**At4g13500 (At4g13500) in Arabidopsis thaliana**

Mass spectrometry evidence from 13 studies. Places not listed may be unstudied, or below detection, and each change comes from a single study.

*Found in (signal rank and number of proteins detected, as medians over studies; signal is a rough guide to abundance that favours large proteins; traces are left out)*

- whole plant; rank 1700 of 4600 (3 studies, 1400 to 3100)
- shoot; rank 2000 of 4500 (2 studies, 1800 to 2100)

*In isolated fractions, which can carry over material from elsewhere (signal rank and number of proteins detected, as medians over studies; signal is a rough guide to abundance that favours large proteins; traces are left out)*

- shoot, thylakoids; rank 120 of 2600 (1 study)
- chloroplasts; rank 150 of 3700 (1 study)
- leaf, thylakoid BN-PAGE band 1; rank 59 of 460 (1 study)
- leaf, thylakoid BN-PAGE band 2; rank 75 of 440 (1 study)
- leaf, thylakoid membranes; rank 290 of 1100 (3 studies, 68 to 380)

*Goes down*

- seedlings of Arabidopsis thaliana Col-0 | gun1-101 clpc1 double mutant (20 days) vs wild type (11 days) | 2.5-fold (n=3)
- Arabidopsis thaliana Col-0 plants | nitrogen starvation vs control with nitrogen | 2.1-fold (n=4)